Vitis vinifera VIT_17s0000g08840 Trans-2-enoyl-CoA reductase, mitochondrial [D7SHN0]

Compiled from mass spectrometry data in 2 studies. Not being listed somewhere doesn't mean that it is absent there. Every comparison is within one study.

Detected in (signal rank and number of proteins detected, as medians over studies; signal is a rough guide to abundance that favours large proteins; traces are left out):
  leaf petiole	rank 610 of 3900 (1 study)
  leaf petiole (Vitis vinifera with Grapevine red blotch virus)	rank 650 of 4000 (1 study)
  leaf	rank 600 of 2900 (1 study)
  leaf (Vitis vinifera with Grapevine red blotch virus)	rank 750 of 3000 (1 study)
  berry skin	rank 600 of 940 (1 study)
  berry skin (Vitis vinifera with Vitis berlandieri with Vitis riparia)	rank 670 of 1000 (1 study)
  young leaf	rank 1200 of 2400 (1 study)
  young leaf (Vitis vinifera with Grapevine red blotch virus)	rank 1400 of 2400 (1 study)